== ABCB6, ABCB6 protein, Bos taurus ==

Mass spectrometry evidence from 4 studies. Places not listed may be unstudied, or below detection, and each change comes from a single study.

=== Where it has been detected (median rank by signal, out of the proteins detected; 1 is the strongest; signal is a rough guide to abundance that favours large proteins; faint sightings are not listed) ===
testis; rank 1900 of 4400 (1 study)
kidney; rank 2500 of 5200 (1 study)

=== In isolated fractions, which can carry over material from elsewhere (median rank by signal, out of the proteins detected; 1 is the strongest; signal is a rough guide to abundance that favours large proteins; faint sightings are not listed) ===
rod outer segments, membranes; rank 370 of 2900 (1 study)

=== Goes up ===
conventional differentiation medium vs undifferentiated myoblasts in myoblast medium [primary bovine myoblast lines derived from skeletal muscle and expanded in culture]: 2.1x (n=2)